**LCAT3 – Phospholipase A(1) LCAT3, Arabidopsis thaliana**

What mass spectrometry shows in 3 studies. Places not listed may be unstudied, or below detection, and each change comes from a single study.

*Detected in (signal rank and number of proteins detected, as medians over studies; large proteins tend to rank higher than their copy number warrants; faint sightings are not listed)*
- seed	#1300 of 7800 (1 study)
- seedling	#3200 of 5000 (1 study)

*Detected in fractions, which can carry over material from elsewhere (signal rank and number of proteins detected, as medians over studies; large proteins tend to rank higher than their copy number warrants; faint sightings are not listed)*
- seed, monosomes	#770 of 6300 (1 study)
- seed, polysomes	#1300 of 5300 (1 study)

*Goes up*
- seeds of Arabidopsis thaliana accession Cvi-0 vs seeds of Arabidopsis thaliana accession Col-0; Cvi-0 vs Col-0, imbibed seeds, monosomal fraction: 2.2-fold (n=3)
- seeds of Arabidopsis thaliana accession Cvi-0 vs seeds of Arabidopsis thaliana accession Col-0; Cvi-0 vs Col-0, imbibed seeds, polysomal fraction: 2.7-fold (n=3)

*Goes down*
- whole seedlings of Arabidopsis thaliana Col-0 grown 3 days in the dark; 48 h white light vs 0 h (etiolated): 3.6-fold (n=3)
- whole seedlings of Arabidopsis thaliana Col-0 grown 3 days in the dark; 72 h white light vs 0 h (etiolated): 3.1-fold (n=3)
- whole seedlings of Arabidopsis thaliana Col-0 grown 3 days in the dark; 96 h white light vs 0 h (etiolated): 2.5-fold (n=3)